Danio rerio stac3 – SH3 and cysteine-rich domain-containing protein 3 [Q6DBR6]

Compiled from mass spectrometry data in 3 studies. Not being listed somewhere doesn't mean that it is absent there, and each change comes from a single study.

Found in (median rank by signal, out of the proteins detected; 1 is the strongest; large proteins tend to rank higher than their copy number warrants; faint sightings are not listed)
  larval trunk  no. 1800 of 5700 (1 study)
  embryo  no. 2200 of 7700 (1 study)
  larva  no. 3200 of 6000 (1 study)